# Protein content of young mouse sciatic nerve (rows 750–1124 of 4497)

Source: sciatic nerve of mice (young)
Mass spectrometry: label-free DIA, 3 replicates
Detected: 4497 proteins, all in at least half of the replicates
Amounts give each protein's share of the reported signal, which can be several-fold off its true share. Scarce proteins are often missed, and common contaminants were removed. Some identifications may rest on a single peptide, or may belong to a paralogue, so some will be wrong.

| symbol | description | amount (%) |
| --- | --- | --- |
| Paics | Bifunctional phosphoribosylaminoimidazole carboxylase/phosphoribosylaminoimidazole succinocarboxamide synthetase | 0.018 |
| Aamdc | Mth938 domain-containing protein | 0.018 |
| Hsph1 | Heat shock protein 105 kDa | 0.018 |
| Itpa | Inosine triphosphate pyrophosphatase | 0.018 |
| Hprt1 | Hypoxanthine-guanine phosphoribosyltransferase | 0.018 |
| Pdlim5 | PDZ and LIM domain protein 5 | 0.018 |
| Lims1 | LIM and senescent cell antigen-like-containing domain protein 1 | 0.018 |
| Ganab | Neutral alpha-glucosidase AB | 0.018 |
| Rpl32 | Large ribosomal subunit protein eL32 | 0.018 |
| Cryz | Quinone oxidoreductase | 0.018 |
| Otub1 | Ubiquitin thioesterase OTUB1 | 0.018 |
| Atp5mj | ATP synthase F(0) complex subunit j, mitochondrial | 0.018 |
| Abraxas2 | BRISC complex subunit Abraxas 2 | 0.018 |
| Psat1 | Phosphoserine aminotransferase | 0.018 |
| Mtrex | Exosome RNA helicase MTR4 | 0.018 |
| Gtf2f2 | General transcription factor IIF subunit 2 | 0.018 |
| Pcyt2 | Ethanolamine-phosphate cytidylyltransferase | 0.018 |
| Khsrp | Far upstream element-binding protein 2 | 0.018 |
| Atp2a2 | Sarcoplasmic/endoplasmic reticulum calcium ATPase 2 | 0.018 |
| Pcsk1n | ProSAAS | 0.018 |
| Ubqln2 | Ubiquilin-2 | 0.017 |
| Cd59a | CD59A glycoprotein | 0.017 |
| Gatm | Glycine amidinotransferase, mitochondrial | 0.017 |
| Rpl13 | Large ribosomal subunit protein eL13 | 0.017 |
| Mdp1 | Magnesium-dependent phosphatase 1 | 0.017 |
| Apoh | Beta-2-glycoprotein 1 | 0.017 |
| Dync1i2 | Cytoplasmic dynein 1 intermediate chain 2 | 0.017 |
| Pfdn2 | Prefoldin subunit 2 | 0.017 |
| S100a13 | Protein S100-A13 | 0.017 |
| Septin8 | Septin-8 | 0.017 |
| Pdcd5 | Programmed cell death protein 5 | 0.017 |
| Cox7a2 | Cytochrome c oxidase subunit 7A2, mitochondrial | 0.017 |
| Ecm1 | Extracellular matrix protein 1 | 0.017 |
| Nutf2 | Nuclear transport factor 2 | 0.017 |
| Actr1b | Beta-centractin | 0.017 |
| Ubl3 | Ubiquitin-like protein 3 | 0.017 |
| Hnrnpul2 | Heterogeneous nuclear ribonucleoprotein U-like protein 2 | 0.017 |
| Faim | Fas apoptotic inhibitory molecule 1 | 0.017 |
| Tjp2 | Tight junction protein 2 | 0.017 |
| Suclg1 | Succinate--CoA ligase [ADP/GDP-forming] subunit alpha, mitochondrial | 0.017 |
| Lyz2 | Lysozyme C-2 | 0.017 |
| Aldh3a1 | Aldehyde dehydrogenase, dimeric NADP-preferring | 0.017 |
| Tmem109 | Voltage-gated monoatomic cation channel TMEM109 | 0.017 |
| Dync1li2 | Cytoplasmic dynein 1 light intermediate chain 2 | 0.017 |
| Cct6a | T-complex protein 1 subunit zeta | 0.017 |
| Aldh7a1 | Alpha-aminoadipic semialdehyde dehydrogenase | 0.017 |
| Rpl18 | Large ribosomal subunit protein eL18 | 0.017 |
| Myo1d | Unconventional myosin-Id | 0.017 |
| Ilk | Scaffold protein ILK | 0.017 |
| Amph | Amphiphysin | 0.017 |
| Irgq | Immunity-related GTPase family Q protein | 0.017 |
| Gsta4 | Glutathione S-transferase A4 | 0.017 |
| Grb2 | Growth factor receptor-bound protein 2 | 0.017 |
| Chmp3 | Charged multivesicular body protein 3 | 0.017 |
| Gnai1 | Guanine nucleotide-binding protein G(i) subunit alpha-1 | 0.017 |
| Rpl27 | Large ribosomal subunit protein eL27 | 0.017 |
| Pepd | Xaa-Pro dipeptidase | 0.017 |
| Zyx | Zyxin | 0.017 |
| Aacs | Acetoacetyl-CoA synthetase | 0.017 |
| Mthfd1 | C-1-tetrahydrofolate synthase, cytoplasmic | 0.017 |
| Col3a1 | Collagen alpha-1(III) chain | 0.017 |
| Psmg2 | Proteasome assembly chaperone 2 | 0.017 |
| Klc4 | Kinesin light chain 4 | 0.017 |
| Pdap1 | 28 kDa heat- and acid-stable phosphoprotein | 0.016 |
| Sf3a1 | Splicing factor 3A subunit 1 | 0.016 |
| Tpm2 | Tropomyosin beta chain | 0.016 |
| Hdgf | Hepatoma-derived growth factor | 0.016 |
| Sars1 | Serine--tRNA ligase, cytoplasmic | 0.016 |
| Tmod3 | Tropomodulin-3 | 0.016 |
| Tecr | Very-long-chain enoyl-CoA reductase | 0.016 |
| Tpd52l2 | Tumor protein D54 | 0.016 |
| Tcp1 | T-complex protein 1 subunit alpha | 0.016 |
| Nap1l1 | Nucleosome assembly protein 1-like 1 | 0.016 |
| P4ha1 | Prolyl 4-hydroxylase subunit alpha-1 | 0.016 |
| Srsf2 | Serine/arginine-rich splicing factor 2 | 0.016 |
| Hmgcs2 | Hydroxymethylglutaryl-CoA synthase, mitochondrial | 0.016 |
| Git1 | ARF GTPase-activating protein GIT1 | 0.016 |
| Trim28 | Transcription intermediary factor 1-beta | 0.016 |
| Hpcal1 | Hippocalcin-like protein 1 | 0.016 |
| Ltbp4 | Latent-transforming growth factor beta-binding protein 4 | 0.016 |
| Cbr3 | Carbonyl reductase [NADPH] 3 | 0.016 |
| Aspa | Aspartoacylase | 0.016 |
| Rras | Ras-related protein R-Ras | 0.016 |
| Ndufv1 | NADH dehydrogenase [ubiquinone] flavoprotein 1, mitochondrial | 0.016 |
| Ambp | Protein AMBP | 0.016 |
| Coro1a | Coronin-1A | 0.016 |
| Yars1 | Tyrosine--tRNA ligase, cytoplasmic | 0.016 |
| Nras | GTPase NRas | 0.016 |
| Mt2 | Metallothionein-2 | 0.016 |
| Cmbl | Carboxymethylenebutenolidase homolog | 0.016 |
| Rpl5 | Large ribosomal subunit protein uL18 | 0.016 |
| Hsd17b4 | Peroxisomal multifunctional enzyme type 2 | 0.016 |
| Rhoa | Transforming protein RhoA | 0.016 |
| Hyou1 | Hypoxia up-regulated protein 1 | 0.016 |
| Ubxn1 | UBX domain-containing protein 1 | 0.016 |
| Rpl11 | Large ribosomal subunit protein uL5 | 0.016 |
| Rbmx | RNA-binding motif protein, X chromosome | 0.016 |
| Vcan | Versican core protein | 0.016 |
| Glrx | Glutaredoxin-1 | 0.016 |
| Atic | Bifunctional purine biosynthesis protein ATIC | 0.016 |
| Dctn3 | Dynactin subunit 3 | 0.016 |
| Akr7a2 | Aflatoxin B1 aldehyde reductase member 2 | 0.015 |
| Psmb4 | Proteasome subunit beta type-4 | 0.015 |
| Pdlim4 | PDZ and LIM domain protein 4 | 0.015 |
| Ddx1 | ATP-dependent RNA helicase DDX1 | 0.015 |
| Ktn1 | Kinectin | 0.015 |
| Gsr | Glutathione reductase, mitochondrial | 0.015 |
| Iqgap1 | Ras GTPase-activating-like protein IQGAP1 | 0.015 |
| Ube2m | NEDD8-conjugating enzyme Ubc12 | 0.015 |
| Snca | Alpha-synuclein | 0.015 |
| Glrx5 | Glutaredoxin-related protein 5, mitochondrial | 0.015 |
| Rps19 | Small ribosomal subunit protein eS19 | 0.015 |
| Npepps | Puromycin-sensitive aminopeptidase | 0.015 |
| Dnm3 | Dynamin-3 | 0.015 |
| Rps25 | Small ribosomal subunit protein eS25 | 0.015 |
| Chmp4b | Charged multivesicular body protein 4b | 0.015 |
| Aars1 | Alanine--tRNA ligase, cytoplasmic | 0.015 |
| Lima1 | LIM domain and actin-binding protein 1 | 0.015 |
| Adh1 | Alcohol dehydrogenase 1 | 0.015 |
| Cnn2 | Calponin-2 | 0.015 |
| Slc3a2 | Amino acid transporter heavy chain SLC3A2 | 0.015 |
| Ndufb4 | NADH dehydrogenase [ubiquinone] 1 beta subcomplex subunit 4 | 0.015 |
| Ola1 | Obg-like ATPase 1 | 0.015 |
| Gsto1 | Glutathione S-transferase omega-1 | 0.015 |
| Arcn1 | Coatomer subunit delta | 0.015 |
| Srsf3 | Serine/arginine-rich splicing factor 3 | 0.015 |
| Rps3a | Small ribosomal subunit protein eS1 | 0.015 |
| Clip2 | CAP-Gly domain-containing linker protein 2 | 0.015 |
| Nans | N-acetylneuraminate-9-phosphate synthase | 0.015 |
| Por | NADPH--cytochrome P450 reductase | 0.015 |
| Naxe | NAD(P)H-hydrate epimerase | 0.015 |
| Chd6 | Chromodomain-helicase-DNA-binding protein 6 | 0.015 |
| Lsm3 | U6 snRNA-associated Sm-like protein LSm3 | 0.015 |
| Aldh9a1 | 4-trimethylaminobutyraldehyde dehydrogenase | 0.015 |
| Ppp3r1 | Calcineurin subunit B type 1 | 0.015 |
| Ndufa7 | NADH dehydrogenase [ubiquinone] 1 alpha subcomplex subunit 7 | 0.015 |
| Pnp | Purine nucleoside phosphorylase | 0.015 |
| Rab1a | Ras-related protein Rab-1A | 0.015 |
| Lamp2 | Lysosome-associated membrane glycoprotein 2 | 0.015 |
| Lamp1 | Lysosome-associated membrane glycoprotein 1 | 0.015 |
| Rpl4 | Large ribosomal subunit protein uL4 | 0.015 |
| Dusp15 | Dual specificity protein phosphatase 15 | 0.015 |
| Napa | Alpha-soluble NSF attachment protein | 0.015 |
| Alad | Delta-aminolevulinic acid dehydratase | 0.015 |
| Srsf4 | Serine/arginine-rich splicing factor 4 | 0.015 |
| Srsf7 | Serine/arginine-rich splicing factor 7 | 0.015 |
| Dpysl4 | Dihydropyrimidinase-related protein 4 | 0.015 |
| Pfkl | ATP-dependent 6-phosphofructokinase, liver type | 0.015 |
| Erlin2 | Erlin-2 | 0.015 |
| Rpl12 | Large ribosomal subunit protein uL11 | 0.015 |
| Psma7 | Proteasome subunit alpha type-7 | 0.015 |
| Fkbp4 | Peptidyl-prolyl cis-trans isomerase FKBP4 | 0.015 |
| Hnrnpm | Heterogeneous nuclear ribonucleoprotein M | 0.015 |
| Prkcsh | Glucosidase 2 subunit beta | 0.015 |
| Ogdh | 2-oxoglutarate dehydrogenase complex component E1 | 0.015 |
| Oxct1 | Succinyl-CoA:3-ketoacid coenzyme A transferase 1, mitochondrial | 0.015 |
| Ruvbl1 | RuvB-like 1 | 0.015 |
| Sucla2 | Succinate--CoA ligase [ADP-forming] subunit beta, mitochondrial | 0.014 |
| Chic2 | Cysteine-rich hydrophobic domain-containing protein 2 | 0.014 |
| Cdc42ep1 | Cdc42 effector protein 1 | 0.014 |
| Sh3glb2 | Endophilin-B2 | 0.014 |
| Niban2 | Protein Niban 2 | 0.014 |
| Lims2 | LIM and senescent cell antigen-like-containing domain protein 2 | 0.014 |
| Sptb | Spectrin beta chain, erythrocytic | 0.014 |
| Tbcb | Tubulin-folding cofactor B | 0.014 |
| Cmtm6 | CKLF-like MARVEL transmembrane domain-containing protein 6 | 0.014 |
| Rpl7 | Large ribosomal subunit protein uL30 | 0.014 |
| Purb | Transcriptional regulator protein Pur-beta | 0.014 |
| Ddost | Dolichyl-diphosphooligosaccharide--protein glycosyltransferase 48 kDa subunit | 0.014 |
| Ppa2 | Inorganic pyrophosphatase 2, mitochondrial | 0.014 |
| Kif5b | Kinesin-1 heavy chain | 0.014 |
| Acadvl | Very long-chain specific acyl-CoA dehydrogenase, mitochondrial | 0.014 |
| Igfbp6 | Insulin-like growth factor-binding protein 6 | 0.014 |
| Ncam1 | Neural cell adhesion molecule 1 | 0.014 |
| Hdlbp | Vigilin | 0.014 |
| Crkl | Crk-like protein | 0.014 |
| Rps15a | Small ribosomal subunit protein uS8 | 0.014 |
| Psmb6 | Proteasome subunit beta type-6 | 0.014 |
| Pcbp2 | Poly(rC)-binding protein 2 | 0.014 |
| Pbld2 | Phenazine biosynthesis-like domain-containing protein 2 | 0.014 |
| Rab8b | Ras-related protein Rab-8B | 0.014 |
| Adh5 | Alcohol dehydrogenase class-3 | 0.014 |
| Myh14 | Myosin-14 | 0.014 |
| Ruvbl2 | RuvB-like 2 | 0.014 |
| Cand1 | Cullin-associated NEDD8-dissociated protein 1 | 0.014 |
| Jpt1 | Jupiter microtubule associated homolog 1 | 0.014 |
| Sfpq | Splicing factor, proline- and glutamine-rich | 0.014 |
| Eef1b | Elongation factor 1-beta | 0.014 |
| Ndufb5 | NADH dehydrogenase [ubiquinone] 1 beta subcomplex subunit 5, mitochondrial | 0.014 |
| Add2 | Beta-adducin | 0.014 |
| Cyc1 | Cytochrome c1, heme protein, mitochondrial | 0.014 |
| Dnaja2 | DnaJ homolog subfamily A member 2 | 0.014 |
| Hnrnph2 | Heterogeneous nuclear ribonucleoprotein H2 | 0.014 |
| Cd82 | CD82 antigen | 0.014 |
| Coro1b | Coronin-1B | 0.014 |
| Itih1 | Inter-alpha-trypsin inhibitor heavy chain H1 | 0.014 |
| Dnpep | Aspartyl aminopeptidase | 0.014 |
| Gclm | Glutamate--cysteine ligase regulatory subunit | 0.014 |
| Cd151 | CD151 antigen | 0.014 |
| Pa2g4 | Proliferation-associated protein 2G4 | 0.014 |
| Cdv3 | Protein CDV3 | 0.014 |
| Itih5 | Inter-alpha-trypsin inhibitor heavy chain H5 | 0.014 |
| Myl3 | Myosin light chain 3 | 0.014 |
| Ptpa | Serine/threonine-protein phosphatase 2A activator | 0.014 |
| Cplx1 | Complexin-1 | 0.014 |
| Plxdc2 | Plexin domain-containing protein 2 | 0.014 |
| Ass1 | Argininosuccinate synthase | 0.013 |
| Syn2 | Synapsin-2 | 0.013 |
| Basp1 | Brain acid soluble protein 1 | 0.013 |
| Kpnb1 | Importin subunit beta-1 | 0.013 |
| Hook2 | Protein Hook homolog 2 | 0.013 |
| Pin1 | Peptidyl-prolyl cis-trans isomerase NIMA-interacting 1 | 0.013 |
| Myh4 | Myosin-4 | 0.013 |
| Hars1 | Histidine--tRNA ligase, cytoplasmic | 0.013 |
| Gnas | Guanine nucleotide-binding protein G(s) subunit alpha isoforms short | 0.013 |
| Cct7 | T-complex protein 1 subunit eta | 0.013 |
| Sorbs3 | Vinexin | 0.013 |
| Rab6a | Ras-related protein Rab-6A | 0.013 |
| Itga7 | Integrin alpha-7 | 0.013 |
| Efemp1 | EGF-containing fibulin-like extracellular matrix protein 1 | 0.013 |
| Psma8 | Proteasome subunit alpha type-8 | 0.013 |
| Itih2 | Inter-alpha-trypsin inhibitor heavy chain H2 | 0.013 |
| Txndc12 | Thioredoxin domain-containing protein 12 | 0.013 |
| Phb2 | Prohibitin-2 | 0.013 |
| Mpp1 | 55 kDa erythrocyte membrane protein | 0.013 |
| Dhdh | Trans-1,2-dihydrobenzene-1,2-diol dehydrogenase | 0.013 |
| Prkar2b | cAMP-dependent protein kinase type II-beta regulatory subunit | 0.013 |
| Ap2a1 | AP-2 complex subunit alpha-1 | 0.013 |
| Fnbp1 | Formin-binding protein 1 | 0.013 |
| Vamp3/Vamp2 | Vesicle-associated membrane protein 3 | 0.013 |
| Ahcyl1 | S-adenosylhomocysteine hydrolase-like protein 1 | 0.013 |
| Tut7 | Terminal uridylyltransferase 7 | 0.013 |
| Apeh | Acylamino-acid-releasing enzyme | 0.013 |
| Dhrs1 | Dehydrogenase/reductase SDR family member 1 | 0.013 |
| Ppp1r12a | Protein phosphatase 1 regulatory subunit 12A | 0.013 |
| Ehd3 | EH domain-containing protein 3 | 0.013 |
| Arrdc2 | Arrestin domain-containing protein 2 | 0.013 |
| Rpl23 | Large ribosomal subunit protein uL14 | 0.013 |
| Psmc5 | 26S proteasome regulatory subunit 8 | 0.013 |
| Rap2a | Ras-related protein Rap-2a | 0.013 |
| Btf3l4 | Transcription factor BTF3 homolog 4 | 0.013 |
| Ap2s1 | AP-2 complex subunit sigma | 0.013 |
| Kif21a | Kinesin-like protein KIF21A | 0.013 |
| Eftud2 | 116 kDa U5 small nuclear ribonucleoprotein component | 0.013 |
| Clic1 | Chloride intracellular channel protein 1 | 0.013 |
| Selenoi | Ethanolaminephosphotransferase 1 | 0.013 |
| Snx6 | Sorting nexin-6 | 0.013 |
| Mvp | Major vault protein | 0.013 |
| Nucb1 | Nucleobindin-1 | 0.013 |
| Vps4a | Vacuolar protein sorting-associated protein 4A | 0.013 |
| Q91V76 | Ester hydrolase C11orf54 homolog | 0.013 |
| Uchl3 | Ubiquitin carboxyl-terminal hydrolase isozyme L3 | 0.013 |
| Actr1a | Alpha-centractin | 0.013 |
| Eif1/Eif1b | Eukaryotic translation initiation factor 1 | 0.013 |
| Ap2a2 | AP-2 complex subunit alpha-2 | 0.013 |
| Cdh1 | Cadherin-1 | 0.013 |
| G6pdx | Glucose-6-phosphate 1-dehydrogenase X | 0.013 |
| Eif5 | Eukaryotic translation initiation factor 5 | 0.013 |
| Rpl26 | Large ribosomal subunit protein uL24 | 0.013 |
| Pdlim7 | PDZ and LIM domain protein 7 | 0.013 |
| Agrn | Agrin | 0.013 |
| Vtn | Vitronectin | 0.013 |
| Ncmap | Noncompact myelin-associated protein | 0.013 |
| Tinagl1 | Tubulointerstitial nephritis antigen-like | 0.013 |
| Fkbp1b | Peptidyl-prolyl cis-trans isomerase FKBP1B | 0.013 |
| Yjefn3 | YjeF N-terminal domain-containing protein 3 | 0.013 |
| Elavl1 | ELAV-like protein 1 | 0.013 |
| Nudc | Nuclear migration protein nudC | 0.013 |
| Rps20 | Small ribosomal subunit protein uS10 | 0.013 |
| Hsd17b11 | Estradiol 17-beta-dehydrogenase 11 | 0.013 |
| Spart | Spartin | 0.013 |
| Ufd1 | Ubiquitin recognition factor in ER-associated degradation protein 1 | 0.013 |
| Set | Protein SET | 0.012 |
| Pfdn1 | Prefoldin subunit 1 | 0.012 |
| Atp6v1g1 | V-type proton ATPase subunit G 1 | 0.012 |
| Echdc1 | Ethylmalonyl-CoA decarboxylase | 0.012 |
| Dbnl | Drebrin-like protein | 0.012 |
| Cfh | Complement factor H | 0.012 |
| Acot13 | Acyl-coenzyme A thioesterase 13 | 0.012 |
| Psmc6 | 26S proteasome regulatory subunit 10B | 0.012 |
| Dusp3 | Dual specificity protein phosphatase 3 | 0.012 |
| Tmod2 | Tropomodulin-2 | 0.012 |
| Ctnna3 | Catenin alpha-3 | 0.012 |
| Cisd1 | CDGSH iron-sulfur domain-containing protein 1 | 0.012 |
| Rpl6 | Large ribosomal subunit protein eL6 | 0.012 |
| Pak2 | Serine/threonine-protein kinase PAK 2 | 0.012 |
| Ndufa13 | NADH dehydrogenase [ubiquinone] 1 alpha subcomplex subunit 13 | 0.012 |
| Nipsnap1 | Protein NipSnap homolog 1 | 0.012 |
| Cc2d1b | Coiled-coil and C2 domain-containing protein 1B | 0.012 |
| F13a1 | Coagulation factor XIII A chain | 0.012 |
| Atp6v1f | V-type proton ATPase subunit F | 0.012 |
| Arl6ip5 | PRA1 family protein 3 | 0.012 |
| Smap1 | Stromal membrane-associated protein 1 | 0.012 |
| Chmp2a | Charged multivesicular body protein 2a | 0.012 |
| Inhca | Inhibitor of carbonic anhydrase | 0.012 |
| Ndufs8 | NADH dehydrogenase [ubiquinone] iron-sulfur protein 8, mitochondrial | 0.012 |
| Kif5a | Kinesin heavy chain isoform 5A | 0.012 |
| Snrpg | Small nuclear ribonucleoprotein G | 0.012 |
| Uap1l1 | UDP-N-acetylhexosamine pyrophosphorylase-like protein 1 | 0.012 |
| Rab10 | Ras-related protein Rab-10 | 0.012 |
| Mfap2 | Microfibrillar-associated protein 2 | 0.012 |
| Kif9 | Kinesin-like protein KIF9 | 0.012 |
| Sccpdh | Saccharopine dehydrogenase-like oxidoreductase | 0.012 |
| Ighm | Immunoglobulin heavy constant mu | 0.012 |
| F2 | Prothrombin | 0.012 |
| Fermt2 | Fermitin family homolog 2 | 0.012 |
| Kcna1 | Potassium voltage-gated channel subfamily A member 1 | 0.012 |
| Tardbp | TAR DNA-binding protein 43 | 0.012 |
| Rab18 | Ras-related protein Rab-18 | 0.012 |
| Ctnnd1 | Catenin delta-1 | 0.012 |
| Dctn1 | Dynactin subunit 1 | 0.012 |
| Ado | 2-aminoethanethiol dioxygenase | 0.012 |
| Psma3 | Proteasome subunit alpha type-3 | 0.012 |
| Ndrg2 | Protein NDRG2 | 0.012 |
| Sod3 | Extracellular superoxide dismutase [Cu-Zn] | 0.012 |
| Ybx1 | Y-box-binding protein 1 | 0.012 |
| Cpne3 | Copine-3 | 0.012 |
| Phb1 | Prohibitin 1 | 0.012 |
| Tjp1 | Tight junction protein 1 | 0.012 |
| Pxn | Paxillin | 0.012 |
| Mup2 | Major urinary protein 2 | 0.012 |
| Fth1 | Ferritin heavy chain | 0.012 |
| Hibadh | 3-hydroxyisobutyrate dehydrogenase, mitochondrial | 0.012 |
| Comt | Catechol O-methyltransferase | 0.012 |
| Vps29 | Vacuolar protein sorting-associated protein 29 | 0.012 |
| Ppid | Peptidyl-prolyl cis-trans isomerase D | 0.012 |
| Ndufs4 | NADH dehydrogenase [ubiquinone] iron-sulfur protein 4, mitochondrial | 0.012 |
| Txnrd1 | Thioredoxin reductase 1, cytoplasmic | 0.012 |
| Oxr1 | Oxidation resistance protein 1 | 0.012 |
| Rpl38 | Large ribosomal subunit protein eL38 | 0.012 |
| Gart | Trifunctional purine biosynthetic protein adenosine-3 | 0.012 |
| Anxa11 | Annexin A11 | 0.012 |
| Ndufs2 | NADH dehydrogenase [ubiquinone] iron-sulfur protein 2, mitochondrial | 0.012 |
| Anpep | Aminopeptidase N | 0.012 |
| Ap2b1 | AP-2 complex subunit beta | 0.011 |
| Nol3 | Nucleolar protein 3 | 0.011 |
| Hsd17b12 | Very-long-chain 3-oxoacyl-CoA reductase | 0.011 |
| Idi1 | Isopentenyl-diphosphate Delta-isomerase 1 | 0.011 |
| Fkbp9 | Peptidyl-prolyl cis-trans isomerase FKBP9 | 0.011 |
| Lgi3 | Leucine-rich repeat LGI family member 3 | 0.011 |
| Psmb2 | Proteasome subunit beta type-2 | 0.011 |
| Arf6 | ADP-ribosylation factor 6 | 0.011 |
| Dnajb4 | DnaJ homolog subfamily B member 4 | 0.011 |
| Vbp1 | Prefoldin subunit 3 | 0.011 |
| Auh | Methylglutaconyl-CoA hydratase, mitochondrial | 0.011 |
| Napb | Beta-soluble NSF attachment protein | 0.011 |
| Rpl27a | Large ribosomal subunit protein uL15 | 0.011 |
| Adh7 | All-trans-retinol dehydrogenase [NAD(+)] ADH7 | 0.011 |
| Mat2a | S-adenosylmethionine synthase isoform type-2 | 0.011 |
| Sepsecs | O-phosphoseryl-tRNA(Sec) selenium transferase | 0.011 |
| Ndufa5 | NADH dehydrogenase [ubiquinone] 1 alpha subcomplex subunit 5 | 0.011 |
| Egfr | Epidermal growth factor receptor | 0.011 |
| Adipoq | Adiponectin | 0.011 |
| Gna11 | Guanine nucleotide-binding protein subunit alpha-11 | 0.011 |
| Rps7 | Small ribosomal subunit protein eS7 | 0.011 |
| Wipf1 | WAS/WASL-interacting protein family member 1 | 0.011 |
| Arpc3 | Actin-related protein 2/3 complex subunit 3 | 0.011 |
| Slc25a12 | Electrogenic aspartate/glutamate antiporter SLC25A12, mitochondrial | 0.011 |
| Pak1 | Serine/threonine-protein kinase PAK 1 | 0.011 |
| Psmc4 | 26S proteasome regulatory subunit 6B | 0.011 |
| Clu | Clusterin | 0.011 |
| Pacsin3 | Protein kinase C and casein kinase II substrate protein 3 | 0.011 |
| Aifm1 | Apoptosis-inducing factor 1, mitochondrial | 0.011 |
| Eml2 | Echinoderm microtubule-associated protein-like 2 | 0.011 |
| Sorbs2 | Sorbin and SH3 domain-containing protein 2 | 0.011 |
| Map7d2 | MAP7 domain-containing protein 2 | 0.011 |
| Pgm2l1 | Glucose 1,6-bisphosphate synthase | 0.011 |
| Esyt1 | Extended synaptotagmin-1 | 0.011 |
| Prpf19 | Pre-mRNA-processing factor 19 | 0.011 |
| Eloc | Elongin-C | 0.011 |
| Cdipt | CDP-diacylglycerol--inositol 3-phosphatidyltransferase | 0.011 |
| Rpl8 | Large ribosomal subunit protein uL2 | 0.011 |
| Gab1 | GRB2-associated-binding protein 1 | 0.011 |
| Dffa | DNA fragmentation factor subunit alpha | 0.011 |
| Ndufb10 | NADH dehydrogenase [ubiquinone] 1 beta subcomplex subunit 10 | 0.011 |